CALR Calreticulin in Felis catus [M3VUU7]

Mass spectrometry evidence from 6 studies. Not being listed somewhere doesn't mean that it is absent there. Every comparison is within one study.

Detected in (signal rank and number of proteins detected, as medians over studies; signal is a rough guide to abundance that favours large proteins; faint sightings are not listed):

oocytes — #32 of 3200 (1 study)
renal cortex — #98 of 2600 (1 study)
brain — #99 of 1300 (1 study)
renal medulla — #140 of 2400 (1 study)
heart — #270 of 530 (1 study)
connective tissue — #510 of 1800 (1 study)
blood serum — #660 of 1600 (1 study)
skeletal muscle — #1100 of 2100 (1 study)